**Cricetulus griseus I79_023583 – Secretory carrier-associated membrane protein**

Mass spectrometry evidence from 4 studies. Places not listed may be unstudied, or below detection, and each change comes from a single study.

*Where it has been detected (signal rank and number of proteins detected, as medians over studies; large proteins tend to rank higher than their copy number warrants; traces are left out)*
CHO-K1 cells | #1600 of 4400 (3 studies, 1200 to 1900)
CHO-K1GS cells | #2600 of 4700 (1 study)

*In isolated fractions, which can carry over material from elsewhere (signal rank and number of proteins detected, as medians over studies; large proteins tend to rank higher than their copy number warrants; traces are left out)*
CHO cells, subcellular fractions pooled | #1100 of 4600 (1 study)

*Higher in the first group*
ArtB subunit (7.25 µg/ml, 4 h) vs buffer, in Chinese hamster ovary CHO-K1 cells: 1.6-fold (n=4)